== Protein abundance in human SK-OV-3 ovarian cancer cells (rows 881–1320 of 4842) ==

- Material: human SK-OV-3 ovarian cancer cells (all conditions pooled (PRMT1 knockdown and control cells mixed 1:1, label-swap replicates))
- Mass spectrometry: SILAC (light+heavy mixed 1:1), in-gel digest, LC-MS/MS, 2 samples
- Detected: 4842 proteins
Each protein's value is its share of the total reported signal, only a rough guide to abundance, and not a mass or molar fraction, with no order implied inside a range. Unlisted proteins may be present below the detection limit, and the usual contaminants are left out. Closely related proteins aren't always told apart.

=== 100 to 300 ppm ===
- ABCC1
- ABCD3
- ABCF1
- ABHD14B
- ACIN1
- ACOT9
- ADAR
- ADD1
- AFDN
- AHCYL1
- AIMP1
- AIP
- AK4
- AKR7A2
- ALDH9A1
- AP1B1
- AP1M1
- AP2A2
- AP2S1
- APEH
- APEX1
- ASAH1
- ASS1
- ATP1B3
- ATP2B1
- ATP5PD
- ATP6V1A
- ATXN2L
- BLVRA
- BTF3
- CALU
- CAPZA2
- CARM1
- CAST
- CBFB
- CBX5
- CCDC47
- CD151
- CD70
- CDC5L
- CES2
- CFL2
- CHMP1B
- CIAPIN1
- CMBL
- CNPY2
- COL18A1
- COLGALT1
- COMT
- COPE
- COPS2
- COPZ1
- CORO1B
- CPSF6
- CRYZ
- CSNK2A1/CSNK2A3
- CSNK2A2
- CSRP1
- CTBP2
- CTNND1
- CTPS1
- CUL3
- CYB5B
- CYCS
- DCTN2
- DCTN3
- DDX19A
- DDX42
- DEK
- DLAT
- DLD
- DNAJA2
- DNAJC7
- DNAJC8
- DNAJC9
- DPM1
- DPYSL5
- DRG1
- DST
- DUT
- DYNC1LI2
- DYNLL1
- EDF1
- EEF1E1
- EFHD2
- EHD1
- EIF3D
- EIF3G
- EIF3H
- EIF4E
- ELOC
- EMD
- EPHA2
- ERLIN2
- ERO1A
- FARSA
- FDFT1
- FHL2
- FKBP1A
- FKBP2
- FKBP4
- FLOT1
- FTH1
- FUBP3
- FUS
- G3BP2
- GALE
- GALK1
- GATD3
- GDA
- GDI1
- GGH
- GLIPR2
- GLOD4
- GMFB
- GNAI3
- GNB2
- GPX1
- GPX8
- GRB2
- GRPEL1
- HADH
- HARS1
- HCFC1
- HDAC2
- HDGF
- HEBP1
- HGS
- HIBADH
- HINT2
- HLA-B
- HMGB3
- HMGN2
- HSDL2
- HSP90AB2P
- HTT
- IARS2
- IDE
- IKBIP
- ILK
- INF2
- IST1
- ITGB6
- ITPR3
- KANK2
- KMT2A
- KPNA4
- LAMP1
- LARP1
- LARS1
- LETM1
- LIMS1
- LIN7C
- LMAN2
- LRRFIP1
- LUC7L2
- LYPLA1
- MAT2B
- MAVS
- MCM2
- MCM3
- MCM5
- MCM7
- ME1
- ME2
- MGST3
- MOV10
- MSH2
- MSH6
- MTA2
- MTCH1
- MTDH
- MTHFD1L
- MTREX
- MVD
- MYG1
- NAA15
- NAE1
- NAGK
- NAMPT
- NANS
- NAPA
- NAXE
- NCAPD2
- NCBP1
- NCLN
- NDRG1
- NDUFS2
- NHLRC2
- NIPSNAP1
- NIPSNAP3A
- NMT1
- NSDHL
- NSUN2
- NUCB1
- NUDT21
- NUP153
- NUP155
- NUP205
- NUTF2
- OCIAD1
- OCIAD2
- OSBP
- P4HA1
- PABPC4
- PACSIN2
- PC
- PDCD10
- PDHA1
- PDHB
- PDLIM5
- PDLIM7
- PDS5A
- PDXDC1
- PFAS
- PFDN5
- PGM2
- PICALM
- PIN1
- PIR
- PITPNB
- PITRM1
- PLCB3
- PLPBP
- POLDIP3
- POLR2B
- PPIL1
- PPP2R2A
- PPP3CA
- PPP5C
- PREP
- PRKAR1A
- PRKAR2A
- PRKRA
- PRPF40A
- PSAP
- PSMB8
- PSMD10
- PSME2
- PSME3
- PSPC1
- PTGIS
- PTPA
- PTPN11
- PURA
- QDPR
- QKI
- RAB18
- RAB32
- RAB35
- RAB43
- RAD50
- RAI14
- RANBP3
- RBM39
- RBM4/RBM4B
- RBM8A
- RCC1
- RDH11
- RECQL
- RELA
- RHOC
- RHOG
- RNF213
- RO60
- ROCK1
- RPL34
- RPL37A
- RPS21
- RPS29
- RPS6KA1
- RRAS2
- RSL1D1
- RSU1
- RTN1
- RTN3
- SAE1
- SART3
- SCFD1
- SDHB
- SEC14L2
- SEC24C
- SEC63
- SF3A2
- SFXN1
- SFXN3
- SGTA
- SH3BGRL
- SH3GLB2
- SLC25A10
- SLC25A11
- SLC25A13
- SLIRP
- SMARCA5
- SMCHD1
- SMS
- SNRPE
- SNRPG/SNRPGP15
- SNU13
- SNX1
- SNX2
- SNX6
- SON
- SORD
- SPAG9
- SPATS2L
- SRP54
- SRP9
- SRPRB
- SRRT
- SSR1
- STAU1
- STT3A
- SUCLG1
- SUCLG2
- SUMO1
- SUMO2
- SUPT5H
- SYMPK
- SYNE1
- TARDBP
- TBCA
- TECR
- TES
- TGM2
- TIAL1
- TIMM44
- TIMM50
- TJP1
- TMEM14C
- TMEM43
- TNKS1BP1
- TOMM22
- TOMM70
- TOP1
- TOP2B
- TP53BP1
- TPD52L1
- TPP2
- TRA2B
- U2AF2
- U2SURP
- UBA2
- UBA3
- UBE2I
- UBE2K
- UBE2L3/UBE2L5
- UNC45A
- UQCRC1
- UQCRFS1/UQCRFS1P1
- USO1
- USP24
- UTRN
- VASP
- VTA1
- XPOT
- XRN2
- YKT6
- YTHDF3
- ZFYVE19

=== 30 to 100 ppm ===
- ACTL6A
- ACTR1A
- ADPRS
- AIMP2
- ALDH3A2
- ARF5
- ARHGEF10
- ATXN10
- CLIC3
- COX6C
- CPD
- CPSF1
- CRK
- CSNK2B
- CTSZ
- DNPH1
- EGFR
- EIF3J
- FAM114A1
- FGF2
- FHL1
- GIPC1
- GNAS
- GOLGB1
- GPX4
- GSS
- H1-10
- H1-5
- HAT1
- HEBP2
- HKDC1
- HMGCL
- HSD17B12
- IPO4
- ISG15
- JUP
- KPNA2
- LRPAP1
- MANF
- MAPK3
- MCM4
- MLEC
- MOGS
- NAT10
- NRAS
- NT5DC1
- NT5E
- NUP160
- OPA1
- P4HA2
- PAFAH1B2
- PAPSS1
- PML
- POLR2E
- PPA2
- PPCS
- PPP1R7
- PPP6R2
- PRKACA
- PSIP1
- PTPN1
- RBM25
- RFC4
- SEC11A
- SEPTIN8
- SMG1
- TAF15
- TCERG1
- THUMPD1
- TMOD3
- TP53I3
- TRIP13
- TRUB1
- TTLL12
- TXLNA
- TXNDC17
- UBAP2L
- UCHL5
- VPS4B
- ZFR